mltA (Membrane-bound lytic murein transglycosylase A), Escherichia coli [P0A935]

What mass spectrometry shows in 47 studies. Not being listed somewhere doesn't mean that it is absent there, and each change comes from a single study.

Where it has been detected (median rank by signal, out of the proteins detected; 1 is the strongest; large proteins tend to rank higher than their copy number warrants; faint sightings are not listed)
cultured cells: rank 930 of 1900 (34 studies, middle half 760 to 1200)
cultured cells (Escherichia coli with Escherichia virus T7): rank 1100 of 2700 (1 study)
biofilm: rank 1400 of 2100 (2 studies, 1100 to 1600)
cultured cells (Escherichia coli with Escherichia phage hildybeyeler): rank 1600 of 2400 (1 study)

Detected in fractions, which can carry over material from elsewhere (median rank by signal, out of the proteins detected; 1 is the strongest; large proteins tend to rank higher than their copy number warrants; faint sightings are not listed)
cultured cells, membrane vesicles, gradient fraction 10: rank 100 of 1100 (1 study)
cultured cells, membrane vesicles: rank 120 of 1500 (1 study)
cultured cells, membrane vesicles, gradient fraction 8: rank 170 of 2000 (1 study)
cultured cells, extracellular vesicles: rank 100 of 660 (2 studies, 58 to 140)
cultured cells, membrane vesicles, gradient fraction 11: rank 180 of 1900 (1 study)
cultured cells, outer membrane: rank 94 of 400 (1 study)
cultured cells, membrane vesicles, gradient fraction 7: rank 220 of 2000 (1 study)
cultured cells, membrane vesicles, gradient fraction 6: rank 300 of 2000 (1 study)
cultured cells, membranes: rank 330 of 2000 (1 study)
cultured cells, insoluble fraction: rank 340 of 2000 (2 studies, 330 to 350)
cultured cells, membrane vesicles, gradient fraction 5: rank 450 of 2000 (1 study)

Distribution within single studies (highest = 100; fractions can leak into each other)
fractions of cultured cells: membrane vesicles 100, membrane vesicles, gradient fraction 10 96, membrane vesicles, gradient fraction 8 86, membrane vesicles, gradient fraction 11 73, down to membrane vesicles, gradient fraction 3 14
fractions of cultured cells: Tris/SDS-soluble fraction 100, Tris/Triton X-100-soluble fraction 10

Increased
Escherichia coli W3110 Δrha cells carrying a rhamnose-inducible expression vector, grown in LB | periplasmic hGH production (Hbp signal peptide) vs empty vector | quantified only in Hbp-hGH (n=3)
Escherichia coli K-12 MG1655 cells grown in MOPS glucose minimal medium | aerobic vs anaerobic growth, wild type | 1.6-fold (n=3)
Escherichia coli K-12 cells growing in LB | 90 min outgrowth vs stationary phase (0 min) | 34-fold (n=2)
Escherichia coli BW25113 cells grown in Mueller Hinton broth, exponential phase | tolC ybjP double deletion vs wild type, exponential phase | 1.5-fold (n=3)
Escherichia coli K-12 MG1655 cells in late stationary phase LB culture | tsp deletion vs wild type | 3.3-fold (n=3)

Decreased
Escherichia coli K-12 cells | editing-deficient IleRS vs wild-type IleRS, both with clpB deletion and norvaline added | 1.8-fold (n=4)
Escherichia coli K-12 cells | norvaline added vs no addition, editing-deficient IleRS with clpB deletion | 1.9-fold (n=4)
Escherichia coli K-12 cells | norvaline added vs no addition, editing-deficient IleRS | 1.7-fold (n=4)
Escherichia coli K-12 cultures grown in LB | carbon starvation (4 h in M9 salts without carbon) vs exponential growth in LB | 10-fold (n=2)
Escherichia coli K-12 DH5α cells grown in M9LB medium | early stationary phase vs exponential phase | 1.4-fold (n=3)
Escherichia coli BLR(DE3) cells grown in Luria Bertani broth | stationary phase (22 h) vs exponential phase (3 h) | 3.1-fold (n=5)

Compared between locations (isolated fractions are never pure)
Escherichia coli K-12 MG1655 cells grown in LB to early stationary phase | Tris/SDS-soluble fraction vs Tris-soluble fraction | quantified only in SDS-soluble (n=3)